## srgap2, SLIT-ROBO Rho GTPase-activating protein 2 in Danio rerio

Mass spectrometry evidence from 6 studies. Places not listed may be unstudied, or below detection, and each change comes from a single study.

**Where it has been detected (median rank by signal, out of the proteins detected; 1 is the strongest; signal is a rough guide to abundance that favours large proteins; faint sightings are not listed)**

- brain: #430 of 800 (1 study)
- larval trunk: #1700 of 6800 (1 study)
- retina: #920 of 1300 (1 study)
- embryo: #3600 of 7700 (1 study)
- larva: #3400 of 6000 (1 study)

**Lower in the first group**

- day 28 (late stationary phase) vs day 4 (early exponential phase) — zebrafish PAC2 embryonic cell line cultured cells — 1.9-fold (n=3)
- day 18 (early stationary phase) vs day 7 (mid-exponential phase) — zebrafish PAC2 embryonic cell line cultured cells — 1.6-fold (n=3)